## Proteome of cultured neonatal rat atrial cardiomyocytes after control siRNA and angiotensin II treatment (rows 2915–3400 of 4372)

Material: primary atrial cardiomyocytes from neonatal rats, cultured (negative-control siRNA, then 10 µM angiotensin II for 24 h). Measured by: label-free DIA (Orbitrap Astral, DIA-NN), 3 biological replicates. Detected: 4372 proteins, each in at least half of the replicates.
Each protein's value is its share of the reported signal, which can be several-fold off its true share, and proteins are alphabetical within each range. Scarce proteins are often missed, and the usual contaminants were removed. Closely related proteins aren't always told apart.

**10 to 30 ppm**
• Aaas
• Aak1
• Aarsd1
• Aatf
• Abca17
• Abcb6
• Abcc9
• Abce1
• Abcf2
• Abhd12
• Abi1
• Ablim2
• Acot8
• Acox3
• Actr10
• Actr1b
• Acyp1
• Acyp2
• Adcy5
• Adcy6
• Adsl
• Afap1
• Agpat5
• Ahdc1
• Ajuba
• Ak4
• Akap13
• Alg2
• Alkbh7
• Alpk3
• Amt
• Angptl2
• Ap3d1
• Aplp2
• Arb2a
• Arhgap23
• Armcx2
• Arvcf
• Atad2b
• Atp1a2
• Atp6v1h
• B4galt1
• Bche
• Bcl2
• Bcl2l1
• Bicd2
• Bin1
• Bloc1s4
• Bms1
• Borcs5
• Borcs6
• Brd1
• Brd7
• Btd
• Bud31
• Bysl
• C10h5orf15
• C2h4orf54
• Caap1
• Cab39
• Cacna1c
• Cacnb2
• Camk2a
• Card19
• Cars2
• Ccdc134
• Ccdc6
• Ccnt1
• Cd2ap
• Cd2bp2
• Cd46
• Cdk11b
• Cdk12
• Cdk9
• Cebpzos
• Cemip2
• Cep170
• Cers4
• Chchd1
• Chchd5
• Chmp3
• Ciao1
• Clptm1l
• Cluh
• Cmya5
• Cnot2
• Cnot3
• Cobll1
• Col15a1
• Col5a2
• Col8a1
• Cops5
• Coq10a
• Coq4
• Coro7
• Cox14
• Cstf2t
• Ctps1
• Ctr9
• Custos
• Cybc1
• Cyrib
• Czib
• Daam1
• Dcaf7
• Dcn
• Dcps
• Dctn3
• Dctn4
• Dctn5
• Ddi2
• Ddrgk1
• Dhh
• Dido1
• Dmap1
• Dnajb5
• Dnajc1
• Dnttip2
• Dpy19l1
• Ears2
• Eci3
• Edem3
• Ehmt1
• Ei24
• Eif3m
• Eif4g3
• Emc4
• Emg1
• Eml2
• Enpp1
• ENSRNOG00000066862
• Ep400
• Epha2
• Epn2
• Eps15
• ES1_RAT
• Etfrf1
• Etl4
• Exosc1
• Exosc4
• Fabp4
• Fads1
• Fads2
• Fam114a2
• Fam3c
• Far1
• Fars2
• Fbln2
• Fdx2
• Fgfr1op2
• Fhit
• Fitm1
• Fitm2
• Fkbp14
• Fkbp1b
• Flad1
• Flrt2
• Fmc1
• Fnbp4
• Fndc3a
• Fndc3b
• Frg1
• Frmd8
• Fut11
• Fzd2
• Gabpa
• Galk2
• Galnt2
• Gart
• Gata4
• Gata6
• Gbp2
• Gbp7
• Gclm
• Gfap
• Gfer
• Gga1
• Gipc1
• Git1
• Glmp
• Gmppb
• Gng5
• Golim4
• Golm2
• Golt1b
• Gopc
• Gpatch8
• Gpd1
• Grb2
• Grwd1
• Gsdmd
• Gstm1
• Gtf2f1
• Gtf2f2
• Gtpbp6
• Hacd2
• Hacl1
• Hdac1
• Hddc2
• Hdhd2
• Heatr1
• Higd2a
• Hmgb3
• Hmgcs2
• Hook3
• Hs2st1
• Hycc1
• Iah1
• Ifit3
• Imp4
• Insr
• Ints3
• Ints6
• Ipo9
• Irf2bp1
• Itga2
• Itgb3
• Itm2c
• Jam3
• Jpt2
• Kdm3b
• Kif2a
• Klhl31
• Kyat1
• Lcp1
• Lig3
• Lmf2
• Lox
• Lrrc1
• Lrrc4b
• Lta4h
• Luzp1
• Lyrm1
• Maged2
• Magi1
• Malsu1
• Man2a1
• Map2k2
• Marcksl1
• Mast4
• Mbd1
• Mbd3
• Mcm4
• Me1
• Metap1d
• Mettl15
• Mff
• Mfn2
• Mgat2
• Micu1
• Miga2
• Mmgt1
• Mmp2
• Mnat1
• Mocs1
• Mras
• Mrpl32
• Mrps11
• Msrb3
• Mtif3
• Mtrf1l
• Mul1
• Mvd
• Myo1d
• Naa50
• Nadk2
• Nbas
• Ncbp3
• Ncs1
• Nebl
• Nes
• Nfkb1
• Nherf1
• Nifk
• Nme4
• Nme6
• Nmnat1
• Nob1
• Nop53
• Nsun2
• Nsun4
• Ntpcr
• Nubpl
• Nudt13
• Nudt2
• Numb
• Nup107
• Nup42
• Nup85
• Oasl2
• Ociad2
• Os9
• Palm
• Parl
• Parp12
• Parp14
• Pdcd11
• Pdcl
• Pdgfrb
• Pdlim4
• Pdp2
• Peak1
• Pepd
• Pex16
• Pgam2
• Phf3
• Pi4k2a
• Pign
• Pigt
• Plat
• Plcb4
• Plpbp
• Pmm2
• Poglut2
• Polr2g
• Pomgnt1
• Ppme1
• Ppp1r12c
• Ppp1r3a
• Ppp1r8
• Ppp6c
• Prkca
• Prrc2b
• Psmf1
• Ptbp3
• Ptpn9
• Pum2
• Pwp1
• Rab12
• Rab35
• Rab5if
• Rabac1
• Rac2
• Rbm33
• Rbms2
• Rcsd1
• Rdh13
• Reep3
• Reg3b
• Rfc2
• Rilpl1
• Rmnd1
• Rnaset2-ps1
• Rnf2
• Rnf213
• Rprd2
• Rps6ka3
• Rragc
• Rreb1
• Rrp1
• Rrp1b
• Rrp7a
• Rsf1
• Rsrc1
• Rtca
• Rtn2
• Rusf1
• S1pr1
• Scamp2
• Scn5a
• Scpep1
• Scrn3
• Seh1l
• Senp3
• Serpinb6a
• Serpine2
• Serping1
• Sh3pxd2a
• Sirt2
• Slc11a2
• Slc25a26
• Slc25a40
• Slc27a3
• Slc2a4
• Slc30a1
• Slc33a1
• Slc38a10
• Slc38a2
• Slc39a14
• Slc44a1
• Smchd1
• Smim26
• Smn1
• Smndc1
• Snx18
• Soat1
• Sod3
• Sp110
• Spart
• Spats2
• Sqle
• Sqstm1
• Src
• Srp14
• Srp72
• Srpk2
• Stard3nl
• Stat2
• Steap4
• Stk25
• Stx16
• Stx17
• Stx4
• Stx5
• Stxbp3
• Suds3
• Sugp1
• Syf2
• Tap1
• Tatdn3
• Tbl1x
• Tbl3
• Tefm
• Tfb2m
• Tgfb2
• Tha1
• Thoc5
• Tm9sf1
• Tmed1
• Tmed3
• Tmem106b
• Tmem14c
• Tmem186
• Tmem63b
• Tmf1
• Tmppe
• Tnc
• Top2a
• Tor1a
• Tpbg
• Tpd52
• Trappc4
• Trdn
• Trim3
• Trip12
• Trrap
• Tsc22d4
• Tsg101
• Tspan6
• Txlnb
• Txndc9
• Txnip
• Uaca
• Ubfd1
• Ubqln4
• Ubr4
• Ugt1a6
• Unc119
• Usp15
• Usp19
• Usp6nl
• Uxs1
• Vac14
• Vamp7
• Vkorc1l1
• Vps13a
• Vps13c
• Vrk2
• Washc2
• Wbp2
• Wdr37
• Wdr48
• Wdr74
• Wdr75
• Wiz
• Wls
• Wnk1
• Wtap
• Xpnpep3
• Yap1
• Yes1
• Yipf3
• Ythdf1
• Ythdf3
• Yy1
• Zc2hc1a
• Zc3h4
• Zc3hav1
• Zc3hc1
• Zfr
• Zfx
• Zfyve16
• Zhx1
• Zkscan3
• Znf148
• Zw10